== Sdr9c7 (Short-chain dehydrogenase/reductase family 9C member 7) in Mus musculus ==

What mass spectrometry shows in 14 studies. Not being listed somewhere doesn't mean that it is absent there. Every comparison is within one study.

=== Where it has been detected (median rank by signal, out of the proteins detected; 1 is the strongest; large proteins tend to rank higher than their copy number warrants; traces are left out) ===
paw skin [no. 440 of 6900 (2 studies, 350 to 530)]
forepaw [no. 980 of 3500 (1 study)]
saliva [no. 1100 of 2700 (1 study)]
back skin [no. 1500 of 3600 (1 study)]
morula [no. 1900 of 3300 (1 study)]
stomach [no. 3700 of 7700 (2 studies, 3300 to 4100)]
astrocytes [no. 3200 of 5500 (1 study)]
embryonic fibroblasts [no. 4200 of 6400 (1 study)]

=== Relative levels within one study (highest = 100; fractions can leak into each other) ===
paw skin 100

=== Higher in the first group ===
imiquimod with vehicle gel vs vehicle gel only [back skin of adult mice]: 5.7-fold (n=6)
cold (5 °C) vs thermoneutral (30 °C), 3 weeks [subcutaneous white adipose tissue of male C57BL/6J mice]: 1.9-fold (n=5)

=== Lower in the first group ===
zileuton vs vehicle gel, both with imiquimod [back skin of adult mice]: 1.7-fold (n=6)
cligosiban vs vehicle gel, both with imiquimod [back skin of adult mice]: 1.7-fold (n=6)
anti-IL-17RA antibody vs vehicle gel, both with imiquimod [back skin of adult mice]: 1.7-fold (n=6)

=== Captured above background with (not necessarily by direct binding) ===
doxycycline-induced V2 complementation vs no doxycycline [BiCAP GFP-trap pull-downs of FAM134B1-Venus fragment complexes from C2C12 myotubes]: 2.1-fold (n=4)
FAM134B1/FAM134B2 complex pull-down vs uninduced control [BiCAP GFP-trap pull-downs of FAM134B1-Venus fragment complexes from C2C12 myotubes]: 2.3-fold (n=4)
PSD95 turboID vs cytosolic turboID [streptavidin pull-downs of biotinylated proteins from mouse cortical neurons]: 2.7-fold (n=2)

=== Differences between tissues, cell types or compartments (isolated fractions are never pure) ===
pDC vs cDC1 [Mus musculus]: 1.9-fold lower (n=4)